Title: Macaca mulatta HK1, hexokinase

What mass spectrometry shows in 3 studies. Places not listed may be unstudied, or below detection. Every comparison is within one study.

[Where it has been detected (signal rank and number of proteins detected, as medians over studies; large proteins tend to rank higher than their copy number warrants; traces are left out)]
* superior temporal gyrus: rank 90 of 6000 (1 study)
* hypothalamus: rank 91 of 6100 (1 study)
* hippocampus: rank 94 of 5800 (1 study)
* frontal pole: rank 98 of 6000 (1 study)
* seminal plasma: rank 82 of 1600 (1 study)
* heart: rank 260 of 3300 (1 study)
* entorhinal cortex: rank 170 of 1300 (1 study)
* primary visual cortex: rank 160 of 1200 (1 study)
* dorsolateral prefrontal cortex: rank 160 of 1100 (1 study)
* aortic arch: rank 450 of 4800 (1 study)
* fallopian tube: rank 560 of 6400 (1 study)
* femoral vein: rank 440 of 3300 (1 study)
* ileocecum: rank 570 of 5300 (1 study)
* facial skin: rank 680 of 3400 (1 study)